# Ixodes ricinus putative cytidine deaminase (V5HX25)

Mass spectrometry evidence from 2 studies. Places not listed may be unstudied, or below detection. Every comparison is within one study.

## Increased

midgut of Ixodes ricinus nymphs | two days of feeding vs unfed | quantified only in 2 days fed (n=3)
midgut of adult female Ixodes ricinus ticks | 3 days of feeding vs unfed | quantified only in 3 days fed (n=3)
midgut of adult female Ixodes ricinus ticks | 5 days of feeding vs unfed | quantified only in 5 days fed (n=3)